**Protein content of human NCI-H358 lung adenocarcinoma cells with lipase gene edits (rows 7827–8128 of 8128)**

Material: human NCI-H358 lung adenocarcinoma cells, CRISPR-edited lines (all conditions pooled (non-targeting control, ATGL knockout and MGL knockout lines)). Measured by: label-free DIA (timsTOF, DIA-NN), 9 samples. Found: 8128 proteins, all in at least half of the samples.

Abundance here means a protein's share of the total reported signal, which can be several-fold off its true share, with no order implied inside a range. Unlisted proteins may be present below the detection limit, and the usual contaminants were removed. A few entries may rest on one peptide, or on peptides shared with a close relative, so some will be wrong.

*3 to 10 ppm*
{"gene": "AP5B1", "name": "AP-5 complex subunit beta-1"}
{"gene": "ARHGAP23", "name": "Rho GTPase-activating protein 23"}
{"gene": "BCDIN3D", "name": "RNA 5'-monophosphate methyltransferase"}
{"gene": "CAMK1", "name": "Calcium/calmodulin-dependent protein kinase type 1"}
{"gene": "CCDC142", "name": "Coiled-coil domain-containing protein 142"}
{"gene": "CCN3", "name": "CCN family member 3"}
{"gene": "CHCHD7", "name": "Coiled-coil-helix-coiled-coil-helix domain-containing protein 7"}
{"gene": "CPS1", "name": "Carbamoyl-phosphate synthase [ammonia], mitochondrial"}
{"gene": "CTSV", "name": "Cathepsin L2"}
{"gene": "DENND1B", "name": "DENN domain-containing protein 1B"}
{"gene": "EXO1", "name": "Exonuclease 1"}
{"gene": "FANCF", "name": "Fanconi anemia group F protein"}
{"gene": "FBXO2", "name": "F-box only protein 2"}
{"gene": "FER", "name": "Tyrosine-protein kinase Fer"}
{"gene": "GPR180", "name": "Integral membrane protein GPR180"}
{"gene": "IFNGR1", "name": "Interferon gamma receptor 1"}
{"gene": "KLHL22", "name": "Kelch-like protein 22"}
{"gene": "LZTS2", "name": "Leucine zipper putative tumor suppressor 2"}
{"gene": "MAGEA12", "name": "Melanoma-associated antigen 12"}
{"gene": "MAML2", "name": "Mastermind-like protein 2"}
{"gene": "MAST4", "name": "Microtubule-associated serine/threonine-protein kinase 4"}
{"gene": "MFHAS1", "name": "Malignant fibrous histiocytoma-amplified sequence 1"}
{"gene": "MNT", "name": "Max-binding protein MNT"}
{"gene": "MREG", "name": "Melanoregulin"}
{"gene": "MTRF1L", "name": "Peptide chain release factor 1-like, mitochondrial"}
{"gene": "PCGF6", "name": "Polycomb group RING finger protein 6"}
{"gene": "PIK3CD", "name": "Phosphatidylinositol 4,5-bisphosphate 3-kinase catalytic subunit delta isoform"}
{"gene": "PMAIP1", "name": "Phorbol-12-myristate-13-acetate-induced protein 1"}
{"gene": "PRELID2", "name": "PRELI domain-containing protein 2"}
{"gene": "PTPN14", "name": "Tyrosine-protein phosphatase non-receptor type 14"}
{"gene": "PUS10", "name": "tRNA pseudouridine synthase Pus10"}
{"gene": "RGPD5", "name": "RANBP2-like and GRIP domain-containing protein 5/6"}
{"gene": "RNF146", "name": "E3 ubiquitin-protein ligase RNF146"}
{"gene": "SBNO2", "name": "Protein strawberry notch homolog 2"}
{"gene": "SDCCAG8", "name": "Serologically defined colon cancer antigen 8"}
{"gene": "SH3BP5L", "name": "SH3 domain-binding protein 5-like"}
{"gene": "SMC1B", "name": "Structural maintenance of chromosomes protein 1B"}
{"gene": "SMYD2", "name": "N-lysine methyltransferase SMYD2"}
{"gene": "SPRY2", "name": "Protein sprouty homolog 2"}
{"gene": "SSH1", "name": "Protein phosphatase Slingshot homolog 1"}
{"gene": "STARD3", "name": "StAR-related lipid transfer protein 3"}
{"gene": "TATDN2", "name": "3'-5' RNA nuclease TATDN2"}
{"gene": "TBC1D30", "name": "TBC1 domain family member 30"}
{"gene": "TECPR1", "name": "Tectonin beta-propeller repeat-containing protein 1"}
{"gene": "TGDS", "name": "dTDP-D-glucose 4,6-dehydratase"}
{"gene": "TMUB2", "name": "Transmembrane and ubiquitin-like domain-containing protein 2"}
{"gene": "TRIM38", "name": "E3 ubiquitin-protein ligase TRIM38"}
{"gene": "TSPYL4", "name": "Testis-specific Y-encoded-like protein 4"}
{"gene": "TTC14", "name": "Tetratricopeptide repeat protein 14"}
{"gene": "TTC8", "name": "Tetratricopeptide repeat protein 8"}
{"gene": "WASHC2C", "name": "WASH complex subunit 2C"}
{"gene": "ZDHHC21", "name": "Palmitoyltransferase ZDHHC21"}
{"gene": "ZNF121", "name": "Zinc finger protein 121"}
{"gene": "ZNF131", "name": "Zinc finger protein 131"}

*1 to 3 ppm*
{"gene_name": "ABHD6", "protein": "Monoacylglycerol lipase ABHD6"}
{"gene_name": "AKT3", "protein": "RAC-gamma serine/threonine-protein kinase"}
{"gene_name": "ALKBH7", "protein": "Alpha-ketoglutarate-dependent dioxygenase alkB homolog 7, mitochondrial"}
{"gene_name": "AMY1B/AMY1C/AMY1A", "protein": "Alpha-amylase 1B"}
{"gene_name": "ANKIB1", "protein": "Ankyrin repeat and IBR domain-containing protein 1"}
{"gene_name": "ANKRD12", "protein": "Ankyrin repeat domain-containing protein 12"}
{"gene_name": "ANKRD44", "protein": "Serine/threonine-protein phosphatase 6 regulatory ankyrin repeat subunit B"}
{"gene_name": "ANXA8", "protein": "Annexin A8"}
{"gene_name": "AP5S1", "protein": "AP-5 complex subunit sigma-1"}
{"gene_name": "ARF3", "protein": "ADP-ribosylation factor 3"}
{"gene_name": "ARHGAP19", "protein": "Rho GTPase-activating protein 19"}
{"gene_name": "ARL14EP", "protein": "ARL14 effector protein"}
{"gene_name": "ARL15", "protein": "ADP-ribosylation factor-like protein 15"}
{"gene_name": "ARMC7", "protein": "Armadillo repeat-containing protein 7"}
{"gene_name": "ATG12", "protein": "Ubiquitin-like protein ATG12"}
{"gene_name": "ATG14", "protein": "Beclin 1-associated autophagy-related key regulator"}
{"gene_name": "AXIN1", "protein": "Axin-1"}
{"gene_name": "B3GALNT2", "protein": "UDP-GalNAc:beta-1,3-N-acetylgalactosaminyltransferase 2"}
{"gene_name": "B9D1", "protein": "B9 domain-containing protein 1"}
{"gene_name": "BBS2", "protein": "BBSome complex member BBS2"}
{"gene_name": "BBS9", "protein": "Protein PTHB1"}
{"gene_name": "BCAS1", "protein": "Breast carcinoma-amplified sequence 1"}
{"gene_name": "BICRAL", "protein": "BRD4-interacting chromatin-remodeling complex-associated protein-like"}
{"gene_name": "BLOC1S6", "protein": "Biogenesis of lysosome-related organelles complex 1 subunit 6"}
{"gene_name": "C1D", "protein": "Nuclear nucleic acid-binding protein C1D"}
{"gene_name": "C22orf31", "protein": "Uncharacterized protein C22orf31"}
{"gene_name": "C2CD2", "protein": "C2 domain-containing protein 2"}
{"gene_name": "C2CD2L", "protein": "Phospholipid transfer protein C2CD2L"}
{"gene_name": "CADM4", "protein": "Cell adhesion molecule 4"}
{"gene_name": "CAMLG", "protein": "Guided entry of tail-anchored proteins factor CAMLG"}
{"gene_name": "CD302", "protein": "CD302 antigen"}
{"gene_name": "CD99L2", "protein": "CD99 antigen-like protein 2"}
{"gene_name": "CDKN1B", "protein": "Cyclin-dependent kinase inhibitor 1B"}
{"gene_name": "CENPX", "protein": "Centromere protein X"}
{"gene_name": "CEP112", "protein": "Centrosomal protein of 112 kDa"}
{"gene_name": "CEP164", "protein": "Centrosomal protein of 164 kDa"}
{"gene_name": "CEP72", "protein": "Centrosomal protein of 72 kDa"}
{"gene_name": "CLN3", "protein": "Battenin"}
{"gene_name": "CMTM8", "protein": "CKLF-like MARVEL transmembrane domain-containing protein 8"}
{"gene_name": "CNKSR3", "protein": "Connector enhancer of kinase suppressor of ras 3"}
{"gene_name": "CNNM2", "protein": "Metal transporter CNNM2"}
{"gene_name": "CNST", "protein": "Consortin"}
{"gene_name": "CNTROB", "protein": "Centrobin"}
{"gene_name": "COBL", "protein": "Protein cordon-bleu"}
{"gene_name": "COP1", "protein": "E3 ubiquitin-protein ligase COP1"}
{"gene_name": "COPS9", "protein": "COP9 signalosome complex subunit 9"}
{"gene_name": "COQ10B", "protein": "Coenzyme Q-binding protein COQ10 homolog B, mitochondrial"}
{"gene_name": "CPNE4", "protein": "Copine-4"}
{"gene_name": "CRCP", "protein": "DNA-directed RNA polymerase III subunit RPC9"}
{"gene_name": "CYP27C1", "protein": "Cytochrome P450 27C1"}
{"gene_name": "CYP2U1", "protein": "Cytochrome P450 2U1"}
{"gene_name": "DBP", "protein": "D site-binding protein"}
{"gene_name": "DGCR2", "protein": "Integral membrane protein DGCR2/IDD"}
{"gene_name": "DHRSX", "protein": "Polyprenol dehydrogenase"}
{"gene_name": "DKK1", "protein": "Dickkopf-related protein 1"}
{"gene_name": "DOLK", "protein": "Dolichol kinase"}
{"gene_name": "DOP1A", "protein": "Protein DOP1A"}
{"gene_name": "DVL3", "protein": "Segment polarity protein dishevelled homolog DVL-3"}
{"gene_name": "E2F5", "protein": "Transcription factor E2F5"}
{"gene_name": "ELOVL6", "protein": "Very long chain fatty acid elongase 6"}
{"gene_name": "EME1", "protein": "Structure-specific endonuclease subunit EME1"}
{"gene_name": "ENTPD3", "protein": "Ectonucleoside triphosphate diphosphohydrolase 3"}
{"gene_name": "EPHA4", "protein": "Ephrin type-A receptor 4"}
{"gene_name": "ERVK-7", "protein": "Endogenous retrovirus group K member 7 Pol protein"}
{"gene_name": "FAM89A", "protein": "Protein FAM89A"}
{"gene_name": "FBXL15", "protein": "F-box/LRR-repeat protein 15"}
{"gene_name": "FEM1A", "protein": "Protein fem-1 homolog A"}
{"gene_name": "FOXD1", "protein": "Forkhead box protein D1"}
{"gene_name": "GTPBP3", "protein": "5-taurinomethyluridine-[tRNA] synthase subunit GTPB3, mitochondrial"}
{"gene_name": "H2BK1", "protein": "Histone H2B type 2-K1"}
{"gene_name": "HCFC2", "protein": "Host cell factor 2"}
{"gene_name": "HDAC10", "protein": "Polyamine deacetylase HDAC10"}
{"gene_name": "HDAC5", "protein": "Histone deacetylase 5"}
{"gene_name": "HERPUD1", "protein": "Homocysteine-responsive endoplasmic reticulum-resident ubiquitin-like domain member 1 protein"}
{"gene_name": "HOOK2", "protein": "Protein Hook homolog 2"}
{"gene_name": "HROB", "protein": "Homologous recombination OB-fold protein"}
{"gene_name": "IFT88", "protein": "Intraflagellar transport protein 88 homolog"}
{"gene_name": "IGF1", "protein": "Insulin-like growth factor 1"}
{"gene_name": "ILRUN", "protein": "Protein ILRUN"}
{"gene_name": "ING2", "protein": "Inhibitor of growth protein 2"}
{"gene_name": "IRF2", "protein": "Interferon regulatory factor 2"}
{"gene_name": "IRF5", "protein": "Interferon regulatory factor 5"}
{"gene_name": "JAK2", "protein": "Tyrosine-protein kinase JAK2"}
{"gene_name": "JCAD", "protein": "Junctional cadherin 5-associated protein"}
{"gene_name": "KDELR1", "protein": "ER lumen protein-retaining receptor 1"}
{"gene_name": "KIF5C", "protein": "Kinesin heavy chain isoform 5C"}
{"gene_name": "KLHDC10", "protein": "Kelch domain-containing protein 10"}
{"gene_name": "KMT2E", "protein": "Inactive histone-lysine N-methyltransferase 2E"}
{"gene_name": "KPNA5", "protein": "Importin subunit alpha-6"}
{"gene_name": "LCORL", "protein": "Ligand-dependent nuclear receptor corepressor-like protein"}
{"gene_name": "LEPROT", "protein": "Leptin receptor gene-related protein"}
{"gene_name": "LRFN4", "protein": "Leucine-rich repeat and fibronectin type-III domain-containing protein 4"}
{"gene_name": "LTBP4", "protein": "Latent-transforming growth factor beta-binding protein 4"}
{"gene_name": "LTBR", "protein": "Tumor necrosis factor receptor superfamily member 3"}
{"gene_name": "MACIR", "protein": "Macrophage immunometabolism regulator"}
{"gene_name": "MAFK", "protein": "Transcription factor MafK"}
{"gene_name": "MAN1A1", "protein": "Mannosyl-oligosaccharide 1,2-alpha-mannosidase IA"}
{"gene_name": "MAP2K5", "protein": "Dual specificity mitogen-activated protein kinase kinase 5"}
{"gene_name": "MBNL3", "protein": "Muscleblind-like protein 3"}
{"gene_name": "MBTD1", "protein": "MBT domain-containing protein 1"}
{"gene_name": "MEIS2", "protein": "Homeobox protein Meis2"}
{"gene_name": "MFSD14B", "protein": "Hippocampus abundant transcript-like protein 1"}
{"gene_name": "MIDN", "protein": "Midnolin"}
{"gene_name": "MR1", "protein": "Major histocompatibility complex class I-related protein 1"}
{"gene_name": "NAT9", "protein": "Alpha/beta-tubulin-N-acetyltransferase 9"}
{"gene_name": "NECTIN3", "protein": "Nectin-3"}
{"gene_name": "NEK8", "protein": "Serine/threonine-protein kinase Nek8"}
{"gene_name": "NEURL4", "protein": "Neuralized-like protein 4"}
{"gene_name": "NKX1-2", "protein": "NK1 transcription factor-related protein 2"}
{"gene_name": "NME4", "protein": "Nucleoside diphosphate kinase, mitochondrial"}
{"gene_name": "NPHP3", "protein": "Nephrocystin-3"}
{"gene_name": "NPNT", "protein": "Nephronectin"}
{"gene_name": "NPR3", "protein": "Atrial natriuretic peptide receptor 3"}
{"gene_name": "NUDT18", "protein": "8-oxo-dGDP phosphatase NUDT18"}
{"gene_name": "OPTN", "protein": "Optineurin"}
{"gene_name": "PCDHGB5", "protein": "Protocadherin gamma-B5"}
{"gene_name": "PEX10", "protein": "Peroxisome biogenesis factor 10"}
{"gene_name": "PHF1", "protein": "PHD finger protein 1"}
{"gene_name": "PHLDA3", "protein": "Pleckstrin homology-like domain family A member 3"}
{"gene_name": "PIGX", "protein": "GPI alpha-1,4-mannosyltransferase I, stabilizing subunit"}
{"gene_name": "PLEK", "protein": "Pleckstrin"}
{"gene_name": "POC1A", "protein": "POC1 centriolar protein homolog A"}
{"gene_name": "PODXL2", "protein": "Podocalyxin-like protein 2"}
{"gene_name": "POLD4", "protein": "DNA polymerase delta subunit 4"}
{"gene_name": "PPDPF", "protein": "Pancreatic progenitor cell differentiation and proliferation factor"}
{"gene_name": "PPP1R14C", "protein": "Protein phosphatase 1 regulatory subunit 14C"}
{"gene_name": "PRDM2", "protein": "PR domain zinc finger protein 2"}
{"gene_name": "PRKAB2", "protein": "5'-AMP-activated protein kinase subunit beta-2"}
{"gene_name": "PRKCE", "protein": "Protein kinase C epsilon type"}
{"gene_name": "PRR3", "protein": "Proline-rich protein 3"}
{"gene_name": "PRSS22", "protein": "Brain-specific serine protease 4"}
{"gene_name": "PTAFR", "protein": "Platelet-activating factor receptor"}
{"gene_name": "PXMP4", "protein": "Peroxisomal membrane protein 4"}
{"gene_name": "Q9UF83", "protein": "Uncharacterized protein DKFZp434B061"}
{"gene_name": "R3HCC1L", "protein": "Coiled-coil domain-containing protein R3HCC1L"}
{"gene_name": "RAB36", "protein": "Ras-related protein Rab-36"}
{"gene_name": "RAB3IP", "protein": "Rab-3A-interacting protein"}
{"gene_name": "RASEF", "protein": "Ras and EF-hand domain-containing protein"}
{"gene_name": "RBM41", "protein": "RNA-binding protein 41"}
{"gene_name": "RELB", "protein": "Transcription factor RelB"}
{"gene_name": "RELL1", "protein": "RELT-like protein 1"}
{"gene_name": "RELT", "protein": "Tumor necrosis factor receptor superfamily member 19L"}
{"gene_name": "RFNG", "protein": "Beta-1,3-N-acetylglucosaminyltransferase radical fringe"}
{"gene_name": "RFXANK", "protein": "DNA-binding protein RFXANK"}
{"gene_name": "RGS12", "protein": "Regulator of G-protein signaling 12"}
{"gene_name": "RIT1", "protein": "GTP-binding protein Rit1"}
{"gene_name": "RNF13", "protein": "E3 ubiquitin-protein ligase RNF13"}
{"gene_name": "RNF139", "protein": "E3 ubiquitin-protein ligase RNF139"}
{"gene_name": "RNF168", "protein": "E3 ubiquitin-protein ligase RNF168"}
{"gene_name": "RNF26", "protein": "E3 ubiquitin-protein ligase RNF26"}
{"gene_name": "RPAIN", "protein": "RPA-interacting protein"}
{"gene_name": "RPGR", "protein": "X-linked retinitis pigmentosa GTPase regulator"}
{"gene_name": "RTEL1", "protein": "Regulator of telomere elongation helicase 1"}
{"gene_name": "SAMD4A", "protein": "Protein Smaug homolog 1"}
{"gene_name": "SETD6", "protein": "N-lysine methyltransferase SETD6"}
{"gene_name": "SHPRH", "protein": "E3 ubiquitin-protein ligase SHPRH"}
{"gene_name": "SLC25A37", "protein": "Mitoferrin-1"}
{"gene_name": "SLC29A2", "protein": "Equilibrative nucleoside transporter 2"}
{"gene_name": "SLC31A1", "protein": "High affinity copper uptake protein 1"}
{"gene_name": "SLC35B1", "protein": "Solute carrier family 35 member B1"}
{"gene_name": "SLC35F5", "protein": "Solute carrier family 35 member F5"}
{"gene_name": "SLC36A1", "protein": "Proton-coupled amino acid transporter 1"}
{"gene_name": "SLC36A4", "protein": "Neutral amino acid uniporter 4"}
{"gene_name": "SLC38A7", "protein": "Sodium-coupled neutral amino acid transporter 7"}
{"gene_name": "SLC38A9", "protein": "Neutral amino acid transporter 9"}
{"gene_name": "SLC41A3", "protein": "Solute carrier family 41 member 3"}
{"gene_name": "SMAD1", "protein": "Mothers against decapentaplegic homolog 1"}
{"gene_name": "SMIM13", "protein": "Small integral membrane protein 13"}
{"gene_name": "SMIM8", "protein": "Small integral membrane protein 8"}
{"gene_name": "SMOX", "protein": "Spermine oxidase"}
{"gene_name": "SMUG1", "protein": "Single-strand selective monofunctional uracil DNA glycosylase"}
{"gene_name": "SNRNP35", "protein": "U11/U12 small nuclear ribonucleoprotein 35 kDa protein"}
{"gene_name": "SOWAHD", "protein": "Ankyrin repeat domain-containing protein SOWAHD"}
{"gene_name": "SOX12", "protein": "Transcription factor SOX-12"}
{"gene_name": "SREBF2", "protein": "Sterol regulatory element-binding protein 2"}
{"gene_name": "SS18L1", "protein": "Calcium-responsive transactivator"}
{"gene_name": "ST7", "protein": "Suppressor of tumorigenicity 7 protein"}
{"gene_name": "TADA2A", "protein": "Transcriptional adapter 2-alpha"}
{"gene_name": "TCEANC2", "protein": "Transcription elongation factor A N-terminal and central domain-containing protein 2"}
{"gene_name": "TCP11L1", "protein": "T-complex protein 11-like protein 1"}
{"gene_name": "TEPSIN", "protein": "AP-4 complex accessory subunit Tepsin"}
{"gene_name": "TFAP2A", "protein": "Transcription factor AP-2-alpha"}
{"gene_name": "TFDP2", "protein": "Transcription factor Dp-2"}
{"gene_name": "TFEB", "protein": "Transcription factor EB"}
{"gene_name": "TGFA", "protein": "Protransforming growth factor alpha"}
{"gene_name": "THEMIS2", "protein": "Protein THEMIS2"}
{"gene_name": "TINF2", "protein": "TERF1-interacting nuclear factor 2"}
{"gene_name": "TMCO6", "protein": "Transmembrane and coiled-coil domain-containing protein 6"}
{"gene_name": "TMEM132A", "protein": "Transmembrane protein 132A"}
{"gene_name": "TMEM181", "protein": "Transmembrane protein 181"}
{"gene_name": "TMEM231", "protein": "Transmembrane protein 231"}
{"gene_name": "TNFAIP1", "protein": "BTB/POZ domain-containing adapter for CUL3-mediated RhoA degradation protein 2"}
{"gene_name": "TNFRSF18", "protein": "Tumor necrosis factor receptor superfamily member 18"}
{"gene_name": "TRAF3", "protein": "TNF receptor-associated factor 3"}
{"gene_name": "TSPAN31", "protein": "Tetraspanin-31"}
{"gene_name": "TTC21B", "protein": "Tetratricopeptide repeat protein 21B"}
{"gene_name": "TTC24", "protein": "Tetratricopeptide repeat protein 24"}
{"gene_name": "TTC39A", "protein": "Tetratricopeptide repeat protein 39A"}
{"gene_name": "TTYH3", "protein": "Protein tweety homolog 3"}
{"gene_name": "TUSC1", "protein": "Tumor suppressor candidate gene 1 protein"}
{"gene_name": "TXNDC16", "protein": "Thioredoxin domain-containing protein 16"}
{"gene_name": "TYSND1", "protein": "Peroxisomal leader peptide-processing protease"}
{"gene_name": "UQCC6", "protein": "Ubiquinol-cytochrome c reductase complex assembly factor 6"}
{"gene_name": "VNN1", "protein": "Pantetheinase"}
{"gene_name": "WFDC2", "protein": "WAP four-disulfide core domain protein 2"}
{"gene_name": "WWOX", "protein": "WW domain-containing oxidoreductase"}
{"gene_name": "YDJC", "protein": "Carbohydrate deacetylase"}
{"gene_name": "ZBTB17", "protein": "Zinc finger and BTB domain-containing protein 17"}
{"gene_name": "ZBTB25", "protein": "Zinc finger and BTB domain-containing protein 25"}
{"gene_name": "ZBTB44", "protein": "Zinc finger and BTB domain-containing protein 44"}
{"gene_name": "ZC3H12A", "protein": "Endoribonuclease ZC3H12A"}
{"gene_name": "ZCCHC7", "protein": "Zinc finger CCHC domain-containing protein 7"}
{"gene_name": "ZFAT", "protein": "Zinc finger protein ZFAT"}
{"gene_name": "ZFP2", "protein": "Zinc finger protein ZFP2"}
{"gene_name": "ZFP37", "protein": "Zinc finger protein 37 homolog"}
{"gene_name": "ZMAT5", "protein": "Zinc finger matrin-type protein 5"}
{"gene_name": "ZNF142", "protein": "Zinc finger protein 142"}
{"gene_name": "ZNF184", "protein": "Zinc finger protein 184"}
{"gene_name": "ZNF189", "protein": "Zinc finger protein 189"}
{"gene_name": "ZNF276", "protein": "Zinc finger protein 276"}
{"gene_name": "ZNF3", "protein": "Zinc finger protein 3"}
{"gene_name": "ZNF66", "protein": "Zinc finger protein 66"}
{"gene_name": "ZNF664", "protein": "Zinc finger protein 664"}
{"gene_name": "ZNF692", "protein": "Zinc finger protein 692"}
{"gene_name": "ZNF780A", "protein": "Zinc finger protein 780A"}
{"gene_name": "ZNF784", "protein": "Zinc finger protein 784"}
{"gene_name": "ZNF829", "protein": "Zinc finger protein 829"}
{"gene_name": "ZNF888/ZNF28/ZNF468", "protein": "Zinc finger protein 888"}
{"gene_name": "ZZZ3", "protein": "ZZ-type zinc finger-containing protein 3"}

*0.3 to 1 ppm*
{"gene": "ABCA2", "protein_name": "ATP-binding cassette sub-family A member 2"}
{"gene": "BMPR2", "protein_name": "Bone morphogenetic protein receptor type-2"}
{"gene": "CTSO", "protein_name": "Cathepsin O"}
{"gene": "DAZAP2", "protein_name": "DAZ-associated protein 2"}
{"gene": "EHF", "protein_name": "ETS homologous factor"}
{"gene": "EIF1B", "protein_name": "Eukaryotic translation initiation factor 1b"}
{"gene": "FAM210B", "protein_name": "Protein FAM210B, mitochondrial"}
{"gene": "ITPRIP", "protein_name": "Inositol 1,4,5-trisphosphate receptor-interacting protein"}
{"gene": "KLF8", "protein_name": "Krueppel-like factor 8"}
{"gene": "MED31", "protein_name": "Mediator of RNA polymerase II transcription subunit 31"}
{"gene": "MT-CO3", "protein_name": "Cytochrome c oxidase subunit 3"}
{"gene": "NACC2", "protein_name": "Nucleus accumbens-associated protein 2"}
{"gene": "NXT2", "protein_name": "NTF2-related export protein 2"}
{"gene": "PDIK1L", "protein_name": "Serine/threonine-protein kinase PDIK1L"}
{"gene": "PSTPIP2", "protein_name": "Proline-serine-threonine phosphatase-interacting protein 2"}
{"gene": "SERPINA10", "protein_name": "Protein Z-dependent protease inhibitor"}
{"gene": "STARD4", "protein_name": "StAR-related lipid transfer protein 4"}
{"gene": "TCEAL3", "protein_name": "Transcription elongation factor A protein-like 3"}

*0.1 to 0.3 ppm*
{"symbol": "GPR157", "name": "G-protein coupled receptor 157"}